== Oryza sativa Os09g0529100 (Probable 6-phosphogluconolactonase 4, chloroplastic) [Q69NG5] ==

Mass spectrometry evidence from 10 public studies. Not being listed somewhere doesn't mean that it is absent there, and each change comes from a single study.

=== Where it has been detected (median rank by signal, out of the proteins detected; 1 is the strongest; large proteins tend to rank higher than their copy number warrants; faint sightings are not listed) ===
- shoot  rank 360 of 4300 (1 study)
- shoot (Oryza sativa with Rhizoctonia solani)  rank 390 of 4300 (1 study)
- seedling  rank 540 of 4200 (1 study)
- leaf (Oryza sativa with Schizotetranychus oryzae)  rank 310 of 510 (1 study)
- leaf  rank 810 of 2900 (5 studies, 420 to 3300)
- cultured cells  rank 810 of 1900 (1 study)
- anther  rank 990 of 1700 (1 study)
- leaf (Oryza sativa with Magnaporthe oryzae)  rank 1200 of 2300 (1 study)

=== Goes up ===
- Schizotetranychus oryzae infestation vs control [leaves of greenhouse-grown Oryza sativa cv. Nipponbare plants]: 2.3x (n=3)